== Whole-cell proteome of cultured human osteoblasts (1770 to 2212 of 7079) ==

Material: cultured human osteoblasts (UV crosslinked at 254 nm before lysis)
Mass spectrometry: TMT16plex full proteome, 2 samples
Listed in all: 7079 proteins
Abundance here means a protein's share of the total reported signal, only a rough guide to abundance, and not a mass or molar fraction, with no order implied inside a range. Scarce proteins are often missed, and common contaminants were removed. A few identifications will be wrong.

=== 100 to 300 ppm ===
gene name,protein name
AAK1,AP2-associated protein kinase 1
AAMP,Angio-associated migratory cell protein
ABHD12,Lysophosphatidylserine lipase ABHD12
ACAT2,"Acetyl-CoA acetyltransferase, cytosolic"
ACOT1,Acyl-coenzyme A thioesterase 1
ACSL3,Fatty acid CoA ligase Acsl3
ACTR10,Actin-related protein 10
ADAM10,Disintegrin and metalloproteinase domain-containing protein 10
ADAM9,Disintegrin and metalloproteinase domain-containing protein 9
AEBP1,Adipocyte enhancer-binding protein 1
AK5,Adenylate kinase isoenzyme 5
AKR1C3,Aldo-keto reductase family 1 member C3
AKT1,RAC-alpha serine/threonine-protein kinase
ALDH16A1,Aldehyde dehydrogenase family 16 member A1
ALG11,"GDP-Man:Man(3)GlcNAc(2)-PP-Dol alpha-1,2-mannosyltransferase"
ALPL,"Alkaline phosphatase, tissue-nonspecific isozyme"
ANAPC1,Anaphase-promoting complex subunit 1
APPL1,DCC-interacting protein 13-alpha
ARAP1,"Arf-GAP with Rho-GAP domain, ANK repeat and PH domain-containing protein 1"
ARF3,ADP-ribosylation factor 3
ARFGEF2,Brefeldin A-inhibited guanine nucleotide-exchange protein 2
ARHGAP12,ARHGAP12 protein
ARHGEF18,Rho guanine nucleotide exchange factor 18
ARHGEF7,Rho guanine nucleotide exchange factor 7
ARIH1,E3 ubiquitin-protein ligase ARIH1
ARL1,ADP-ribosylation factor-like protein 1
ARL3,ADP-ribosylation factor-like protein 3
ARMCX3,Armadillo repeat-containing X-linked protein 3
ARPC5L,Actin-related protein 2/3 complex subunit 5-like protein
ASAP2,"Arf-GAP with SH3 domain, ANK repeat and PH domain-containing protein 2"
ASH2L,Set1/Ash2 histone methyltransferase complex subunit ASH2
ASMTL,Probable bifunctional dTTP/UTP pyrophosphatase/methyltransferase protein
ASS1,Argininosuccinate synthase
ATG7,Ubiquitin-like modifier-activating enzyme ATG7
ATP2B1,Plasma membrane calcium-transporting ATPase 1
ATP5MJ,"ATP synthase F(0) complex subunit j, mitochondrial"
ATP6V1D,V-type proton ATPase subunit D
ATRX,Transcriptional regulator ATRX
ATXN10,Ataxin-10
BAX,Apoptosis regulator BAX
BCAR1,Breast cancer anti-estrogen resistance protein 1
BCCIP,BRCA2 and CDKN1A-interacting protein
BDH2,Dehydrogenase/reductase SDR family member 6
BICC1,Protein bicaudal C homolog 1
BLVRA,Biliverdin reductase A
BOD1L1,Biorientation of chromosomes in cell division protein 1-like 1
BPNT1,"3'(2'),5'-bisphosphate nucleotidase 1"
BTAF1,TATA-binding protein-associated factor 172
CALCOCO2,Calcium-binding and coiled-coil domain-containing protein 2
CAV2,Caveolin-2
CC2D1A,Coiled-coil and C2 domain-containing protein 1A
CCDC124,Coiled-coil domain-containing protein 124
CCDC50,Coiled-coil domain-containing protein 50
CCDC80,Coiled-coil domain-containing protein 80
CCDC90B,"Coiled-coil domain-containing protein 90B, mitochondrial"
CD276,CD276 antigen
CDK7,Cyclin-dependent kinase 7
CELF1,"CUG triplet repeat, RNA binding protein 1, isoform CRA_c"
CEMIP2,Cell surface hyaluronidase CEMIP2
CERT1,Ceramide transfer protein
CHAMP1,Chromosome alignment-maintaining phosphoprotein 1
CHCHD3,MICOS complex subunit
CHERP,Calcium homeostasis endoplasmic reticulum protein
CHMP5,Charged multivesicular body protein 5
CIRBP,Cold-inducible RNA-binding protein
CLCC1,Chloride channel CLIC-like protein 1
CLPTM1,Putative lipid scramblase CLPTM1
CMAS,N-acylneuraminate cytidylyltransferase
CMPK1,UMP-CMP kinase
CNOT3,CCR4-NOT transcription complex subunit 3
CNTNAP1,Contactin-associated protein 1
COG2,Conserved oligomeric Golgi complex subunit 2
COG3,Conserved oligomeric Golgi complex subunit 3
COG5,Conserved oligomeric Golgi complex subunit 5
COG6,Conserved oligomeric Golgi complex subunit 6
COG7,Conserved oligomeric Golgi complex subunit 7
COL11A1,Collagen alpha-1(XI) chain
COL14A1,Collagen alpha-1(XIV) chain
COL3A1,Collagen alpha-1(III) chain
COPS5,COP9 signalosome complex subunit 5
COPZ2,Coatomer subunit zeta-2
COX7A2,"Cytochrome c oxidase subunit 7A2, mitochondrial"
CPSF2,Cleavage and polyadenylation specificity factor subunit 2
CPSF6,Cleavage and polyadenylation specificity factor subunit 6
CRISPLD2,Cysteine-rich secretory protein LCCL domain-containing 2
CRYZ,Quinone oxidoreductase
CRYZL1,Quinone oxidoreductase-like protein 1
CSK,Tyrosine-protein kinase CSK
CSNK1A1,Casein kinase I isoform alpha
CTBP1,C-terminal-binding protein 1
CTSL,Procathepsin L
CTTNBP2NL,CTTNBP2 N-terminal-like protein
CUL4A,Cullin-4A
CYGB,Cytoglobin
DAD1,Dolichyl-diphosphooligosaccharide--protein glycosyltransferase subunit DAD1
DARS2,"Aspartate--tRNA ligase, mitochondrial"
DCTN4,Dynactin subunit 4
DCUN1D1,DCN1-like protein 1
DDX10,Probable ATP-dependent RNA helicase DDX10
DDX24,ATP-dependent RNA helicase DDX24
DDX39A,ATP-dependent RNA helicase DDX39A
DDX58,Probable ATP-dependent RNA helicase DDX58
DECR2,"Peroxisomal 2,4-dienoyl-CoA reductase [(3E)-enoyl-CoA-producing]"
DERL2,Derlin-2
DHRS7B,Dehydrogenase/reductase SDR family member 7B
DHX38,Pre-mRNA-splicing factor ATP-dependent RNA helicase PRP16
DHX57,Putative ATP-dependent RNA helicase DHX57
DIS3L2,DIS3-like exonuclease 2
DNAAF10,Dynein axonemal assembly factor 10
DNAJC11,DnaJ homolog subfamily C member 11
DRG2,Developmentally-regulated GTP-binding protein 2
ECHDC1,Ethylmalonyl-CoA decarboxylase
EEF1E1,Eukaryotic translation elongation factor 1 epsilon-1
EEF2K,Eukaryotic elongation factor 2 kinase
EIF1AX,"Eukaryotic translation initiation factor 1A, X-chromosomal"
EIF2B5,Translation initiation factor eIF-2B subunit epsilon
ELP1,Elongator complex protein 1
ELP3,Elongator complex protein 3
EMC7,Endoplasmic reticulum membrane protein complex subunit 7
ENO2,Gamma-enolase
EPS15,Epidermal growth factor receptor substrate 15
EWSR1,RNA-binding protein EWS
FAM21A,WASH complex subunit FAM21A
FAM98A,Protein FAM98A
FEN1,Flap endonuclease 1
FKBP11,Peptidyl-prolyl cis-trans isomerase FKBP11
FKBP14,Peptidyl-prolyl cis-trans isomerase FKBP14
FKBP5,Peptidyl-prolyl cis-trans isomerase FKBP5
FNDC3A,Fibronectin type-III domain-containing protein 3A
FNTA,Protein farnesyltransferase/geranylgeranyltransferase type-1 subunit alpha
G3BP2,Ras GTPase-activating protein-binding protein 2
GAA,Lysosomal alpha-glucosidase
GALNT7,N-acetylgalactosaminyltransferase 7
GCLM,Glutamate--cysteine ligase regulatory subunit
GDI1,Rab GDP dissociation inhibitor alpha
GEMIN4,Gem-associated protein 4
GFUS,GDP-L-fucose synthase
GGCX,Vitamin K-dependent gamma-carboxylase
GIPC1,PDZ domain-containing protein GIPC1
GIT1,ARF GTPase-activating protein GIT1
GIT2,ARF GTPase-activating protein GIT2
GLT8D1,Glycosyltransferase 8 domain-containing protein 1
GLTP,Glycolipid transfer protein
GMPPA,Mannose-1-phosphate guanylyltransferase regulatory subunit alpha
GNL1,Guanine nucleotide-binding protein-like 1
GNL2,Nucleolar GTP-binding protein 2
GNL3,Guanine nucleotide-binding protein-like 3
GNPAT,Dihydroxyacetone phosphate acyltransferase
GNPNAT1,Glucosamine 6-phosphate N-acetyltransferase
GOPC,Golgi-associated PDZ and coiled-coil motif-containing protein
GPC1,Glypican-1
GPX7,Glutathione peroxidase 7
GRPEL1,"GrpE protein homolog 1, mitochondrial"
GSDME,Gasdermin-E
GTF3C1,General transcription factor 3C polypeptide 1
H2AX,Histone H2AX
HABP4,Intracellular hyaluronan-binding protein 4
HACD3,Very-long-chain (3R)-3-hydroxyacyl-CoA dehydratase 3
HCCS,Holocytochrome c-type synthase
HEATR5A,HEAT repeat-containing protein 5A
HECTD3,E3 ubiquitin-protein ligase HECTD3
HERC1,Probable E3 ubiquitin-protein ligase HERC1
HERC2,E3 ubiquitin-protein ligase HERC2
HNRNPA0,Heterogeneous nuclear ribonucleoprotein A0
HNRNPD,Heterogeneous nuclear ribonucleoprotein D0
HNRNPH3,Heterogeneous nuclear ribonucleoprotein H3
HPRT1,Hypoxanthine-guanine phosphoribosyltransferase
HSD17B10,3-hydroxyacyl-CoA dehydrogenase type-2
HSPA14,Heat shock 70 kDa protein 14
HSPA2,Heat shock-related 70 kDa protein 2
HTT,Huntingtin
IFIT3,Interferon-induced protein with tetratricopeptide repeats 3
IGBP1,Immunoglobulin-binding protein 1
IGFBP3,Insulin-like growth factor binding protein 3
IMPDH1,Inosine-5'-monophosphate dehydrogenase
INTS1,Integrator complex subunit 1
ITCH,E3 ubiquitin-protein ligase Itchy homolog
ITGA7,Integrin alpha-7
IVD,"Isovaleryl-CoA dehydrogenase, mitochondrial"
KDM3B,Lysine-specific demethylase 3B
KHDRBS1,"KH domain-containing, RNA-binding, signal transduction-associated protein 1"
KIF11,Kinesin-like protein KIF11
KIF15,Kinesin-like protein KIF15
KIF4A,Chromosome-associated kinesin KIF4A
KPNA1,Importin subunit alpha-5
KPNA2,Importin subunit alpha-1
LANCL1,LanC-like protein 1
LCMT1,Leucine carboxyl methyltransferase 1
LEMD2,LEM domain-containing protein 2
LIG3,DNA ligase 3
LNPK,Endoplasmic reticulum junction formation protein lunapark
LPCAT2,Lysophosphatidylcholine acyltransferase 2
LRRC32,Transforming growth factor beta activator LRRC32
LSG1,Large subunit GTPase 1 homolog
LSM14B,Protein LSM14 homolog B
LYPLAL1,Lysophospholipase-like protein 1
LZTFL1,Leucine zipper transcription factor-like protein 1
M6PR,Cation-dependent mannose-6-phosphate receptor
MAD1L1,Mitotic spindle assembly checkpoint protein MAD1
MAN2B1,Lysosomal alpha-mannosidase
MAP2K2,Dual specificity mitogen-activated protein kinase kinase 2
MAP7D3,MAP7 domain-containing protein 3
MAPK14,Mitogen-activated protein kinase 14
MCCC2,"Methylcrotonoyl-CoA carboxylase beta chain, mitochondrial"
ME2,"NAD-dependent malic enzyme, mitochondrial"
MGST3,"Glutathione S-transferase 3, mitochondrial"
MICAL2,[F-actin]-monooxygenase MICAL2
MME,Neprilysin
MOB1B,MOB kinase activator 1B
MPDZ,Multiple PDZ domain protein
MRE11A,Double-strand break repair protein MRE11A
MRPL19,Large ribosomal subunit protein bL19m
MRPL24,Large ribosomal subunit protein uL24m
MRPL27,"39S ribosomal protein L27, mitochondrial"
MRPL44,Large ribosomal subunit protein mL44
MRPL47,Large ribosomal subunit protein uL29m
MRPS2,Small ribosomal subunit protein uS2m
MTCL1,Microtubule cross-linking factor 1
MVD,Diphosphomevalonate decarboxylase
MYL6,Myosin light polypeptide 6
NBN,Nibrin
NCAPG,Condensin complex subunit 3
NCOR1,Nuclear receptor corepressor 1
NDC80,Kinetochore protein NDC80 homolog
NDUFB10,NADH dehydrogenase [ubiquinone] 1 beta subcomplex subunit 10
NECAP2,Adaptin ear-binding coat-associated protein 2
NEDD4,E3 ubiquitin-protein ligase NEDD4
NF1,Neurofibromin
NHERF1,Na(+)/H(+) exchange regulatory cofactor NHE-RF1
NHLRC2,NHL repeat-containing protein 2
NIF3L1,NIF3-like protein 1
NIPSNAP1,Protein NipSnap homolog 1
NIPSNAP2,Protein NipSnap homolog 2
NKRF,NF-kappa-B-repressing factor
NMD3,60S ribosomal export protein NMD3
NMI,N-myc-interactor
NMT2,Glycylpeptide N-tetradecanoyltransferase 2
NOB1,RNA-binding protein NOB1
NOP58,Nucleolar protein 58
NOP9,Nucleolar protein 9
NOTCH2,Neurogenic locus notch homolog protein 2
NPC1,NPC intracellular cholesterol transporter 1
NT5DC1,5'-nucleotidase domain-containing protein 1
NUDCD3,NudC domain-containing protein 3
NUDT21,Cleavage and polyadenylation specificity factor subunit 5
NUDT5,ADP-sugar pyrophosphatase
NUP160,Nuclear pore complex protein Nup160
NUP50,Nuclear pore complex protein Nup50
OCIAD1,OCIA domain-containing protein 1
OSTF1,Osteoclast-stimulating factor 1
OTUB1,Ubiquitin thioesterase OTUB1
OTUD4,OTU domain-containing protein 4
OXR1,Oxidation resistance protein 1
PAFAH1B2,Platelet-activating factor acetylhydrolase IB subunit alpha2
PAFAH1B3,Platelet-activating factor acetylhydrolase IB subunit alpha1
PAK4,Serine/threonine-protein kinase PAK 4
PALS1,Protein PALS1
PANK4,4'-phosphopantetheine phosphatase
PATL1,Protein PAT1 homolog 1
PBK,Lymphokine-activated killer T-cell-originated protein kinase
PCK2,Phosphoenolpyruvate carboxykinase
PCMT1,Protein-L-isoaspartate O-methyltransferase
PDE1C,"Dual specificity calcium/calmodulin-dependent 3',5'-cyclic nucleotide phosphodiesterase 1C"
PDE5A,"cGMP-specific 3',5'-cyclic phosphodiesterase"
PFDN1,Prefoldin subunit 1
PGAM5,"Serine/threonine-protein phosphatase PGAM5, mitochondrial"
PGLS,6-phosphogluconolactonase
PHLDB2,Pleckstrin homology-like domain family B member 2
PI4KA,Phosphatidylinositol 4-kinase alpha
PICALM,Phosphatidylinositol-binding clathrin assembly protein
PIGT,GPI-anchor transamidase component PIGT
PIK3C2A,Phosphatidylinositol 4-phosphate 3-kinase C2 domain-containing subunit alpha
PIN1,Peptidyl-prolyl cis-trans isomerase NIMA-interacting 1
PIP4K2C,Phosphatidylinositol 5-phosphate 4-kinase type-2 gamma
PLA2G4A,Cytosolic phospholipase A2
PLRG1,Pleiotropic regulator 1
PLXND1,Plexin-D1
PMM2,Phosphomannomutase 2
PNO1,RNA-binding protein PNO1
PNPLA6,Patatin-like phospholipase domain-containing protein 6
POFUT1,GDP-fucose protein O-fucosyltransferase 1
POLR1A,DNA-directed RNA polymerase I subunit RPA1
POP1,Ribonucleases P/MRP protein subunit POP1
PPIL1,Peptidyl-prolyl cis-trans isomerase-like 1
PPM1A,Protein phosphatase 1A
PPP1CB,Serine/threonine-protein phosphatase PP1-beta catalytic subunit
PPP1R21,Protein phosphatase 1 regulatory subunit 21
PPP6R3,Serine/threonine-protein phosphatase 6 regulatory subunit 3
PPWD1,Peptidylprolyl isomerase domain and WD repeat-containing protein 1
PRDX3,"Thioredoxin-dependent peroxide reductase, mitochondrial"
PRDX5,"Peroxiredoxin-5, mitochondrial"
PRKAA1,5'-AMP-activated protein kinase catalytic subunit alpha-1
PRKACA,cAMP-dependent protein kinase catalytic subunit alpha
PRKAG1,5'-AMP-activated protein kinase subunit gamma-1
PRKG1,cGMP-dependent protein kinase 1
PRPF3,U4/U6 small nuclear ribonucleoprotein Prp3
PRPF40A,Pre-mRNA-processing factor 40 homolog A
PRSS23,Serine protease 23
PSAP,Prosaposin
PSMB4,Proteasome subunit beta type-4
PSMB5,Proteasome subunit beta type-5
PSMB7,Proteasome subunit beta type-7
PSMB8,Proteasome subunit beta type-8
PSMB9,Proteasome subunit beta type
PSMD14,26S proteasome non-ATPase regulatory subunit 14
PSMD9,26S proteasome non-ATPase regulatory subunit 9
PSME3,Proteasome activator complex subunit 3
PSMF1,Proteasome inhibitor PI31 subunit
PTGES2,Prostaglandin E synthase 2
PUS7,Pseudouridylate synthase 7 homolog
PXK,PX domain-containing protein kinase-like protein
PYCR1,"Pyrroline-5-carboxylate reductase 1, mitochondrial"
RAB31,Ras-related protein Rab-31
RACGAP1,Rac GTPase-activating protein 1
RAD23B,UV excision repair protein RAD23 homolog B
RAE1,mRNA export factor RAE1
RARS2,"Probable arginine--tRNA ligase, mitochondrial"
RBM10,RNA-binding protein 10
RBM12B,RNA-binding protein 12B
RBM22,Pre-mRNA-splicing factor RBM22
RBM25,RNA-binding protein 25
RCC2,Protein RCC2
RELA,RELA protein
RFC2,Replication factor C subunit 2
RFC5,Replication factor C subunit 5
RMDN1,Regulator of microtubule dynamics protein 1
RNF214,RING finger protein 214
RNF40,E3 ubiquitin-protein ligase BRE1B
RPL10,Large ribosomal subunit protein uL16
RPS15,40S ribosomal protein S15
RPS29,Small ribosomal subunit protein uS14
RSL1D1,Ribosomal L1 domain-containing protein 1
SAMHD1,Deoxynucleoside triphosphate triphosphohydrolase SAMHD1
SCAMP1,Secretory carrier-associated membrane protein 1
SDAD1,Protein SDA1 homolog
SDC4,Syndecan-4
SEC62,Translocation protein SEC62
SEH1L,Nucleoporin SEH1
SEPT11,Septin-11
SETD3,Actin-histidine N-methyltransferase
SF3B6,Splicing factor 3B subunit 6
SGPL1,Sphingosine-1-phosphate lyase 1
SH3BGRL3,SH3 domain-binding glutamic acid-rich-like protein 3
SH3GLB2,Endophilin-B2
SH3PXD2A,SH3 and PX domain-containing protein 2A
SLAIN2,SLAIN motif-containing protein 2
SLC16A3,Monocarboxylate transporter 4
SLC25A12,"Electrogenic aspartate/glutamate antiporter SLC25A12, mitochondrial"
SLC25A20,Mitochondrial carnitine/acylcarnitine carrier protein
SLC25A22,Mitochondrial glutamate carrier 1
SLC35B2,Adenosine 3'-phospho 5'-phosphosulfate transporter 1
SLC38A2,Sodium-coupled neutral amino acid symporter 2
SLC44A2,Choline transporter-like protein 2
SMARCC1,SWI/SNF complex subunit SMARCC1
SMU1,WD40 repeat-containing protein SMU1
SNRPF,Small nuclear ribonucleoprotein F
SNX18,Sorting nexin-18
SPRYD4,SPRY domain-containing protein 4
SRGAP1,SLIT-ROBO Rho GTPase-activating protein 1
SRSF4,Serine/arginine-rich-splicing factor 4
SRSF6,Serine/arginine-rich splicing factor 6
STAM,Signal transducing adapter molecule 1
STK38,Serine/threonine-protein kinase 38
STK4,Serine/threonine-protein kinase 4
STRIP1,Striatin-interacting protein 1
STRN3,Striatin-3
STX4,Syntaxin-4
STXBP3,Syntaxin-binding protein 3
SUGP2,SURP and G-patch domain-containing protein 2
SULF1,Extracellular sulfatase Sulf-1
SUN1,SUN domain-containing protein 1
SYMPK,Symplekin
TAOK3,Serine/threonine-protein kinase TAO3
TARDBP,TAR DNA-binding protein 43
TATDN1,Putative deoxyribonuclease TATDN1
TAX1BP1,Tax1-binding protein 1
TBC1D17,TBC1 domain family member 17
TBC1D23,TBC1 domain family member 23
TBRG4,FAST kinase domain-containing protein 4
TCEA1,Transcription elongation factor A protein 1
TCF25,Ribosome quality control complex subunit TCF25
TEX264,Testis-expressed protein 264
TFG,Protein TFG
TGFBR2,TGF-beta receptor type-2
THOC1,THO complex subunit 1
THUMPD1,THUMP domain-containing protein 1
TMED4,Transmembrane emp24 domain-containing protein 4
TMEM109,Voltage-gated monoatomic cation channel TMEM109
TMEM181,Transmembrane protein 181
TMX2,Thioredoxin-related transmembrane protein 2
TNS2,Tensin-2
TOMM40,Mitochondrial import receptor subunit TOM40 homolog
TRA2B,Transformer-2 protein homolog beta
TRAM1,Translocating chain-associated membrane protein 1
TRAPPC12,Trafficking protein particle complex subunit 12
TRAPPC5,Trafficking protein particle complex subunit 5
TRAPPC8,Trafficking protein particle complex subunit 8
TRIP10,Cdc42-interacting protein 4
TRMT5,tRNA (guanine(37)-N(1))-methyltransferase
TSFM,"Elongation factor Ts, mitochondrial"
TSPAN4,Tetraspanin
TTC27,Tetratricopeptide repeat protein 27
TTYH3,Protein tweety homolog 3
TUBB,Tubulin beta chain
TXNL1,Thioredoxin-like protein 1
UAP1L1,UDP-N-acetylhexosamine pyrophosphorylase-like protein 1
UBA3,NEDD8-activating enzyme E1 catalytic subunit
UBASH3B,Ubiquitin-associated and SH3 domain-containing protein B
UBE4B,Ubiquitin conjugation factor E4 B
UBR1,E3 ubiquitin-protein ligase UBR1
UBXN7,UBX domain-containing protein 7
UCHL5,Ubiquitin carboxyl-terminal hydrolase isozyme L5
UQCR10,Cytochrome b-c1 complex subunit 9
UQCRB,Cytochrome b-c1 complex subunit 7
USP39,U4/U6.U5 tri-snRNP-associated protein 2
USP8,Ubiquitin carboxyl-terminal hydrolase 8
UTP15,U3 small nucleolar RNA-associated protein 15 homolog
VAMP5,Vesicle-associated membrane protein 5
VIRMA,Protein virilizer homolog
VPS16,Vacuolar protein sorting-associated protein 16 homolog
VPS28,Vacuolar protein sorting-associated protein 28 homolog
VPS50,Syndetin
VPS53,Vacuolar protein sorting-associated protein 53 homolog
VRK1,Serine/threonine-protein kinase VRK1
WASF2,Actin-binding protein WASF2
WDHD1,WD repeat and HMG-box DNA-binding protein 1
WDR12,Ribosome biogenesis protein WDR12
WDR36,WD repeat-containing protein 36
WDR43,WD repeat-containing protein 43
WDR48,WD repeat-containing protein 48
WDR82,WD repeat-containing protein 82
WIZ,Protein Wiz
WRNIP1,ATPase WRNIP1
XAB2,Pre-mRNA-splicing factor SYF1
XPO4,Exportin-4
XRCC1,DNA repair protein XRCC1
YARS2,"Tyrosine--tRNA ligase, mitochondrial"
YKT6,Synaptobrevin homolog YKT6
YME1L1,ATP-dependent zinc metalloprotease YME1L1
ZC3H11A,Zinc finger CCCH domain-containing protein 11A
ZC3H14,Zinc finger CCCH domain-containing protein 14
ZC3H7A,Zinc finger CCCH domain-containing protein 7A
ZMYND8,MYND-type zinc finger-containing chromatin reader ZMYND8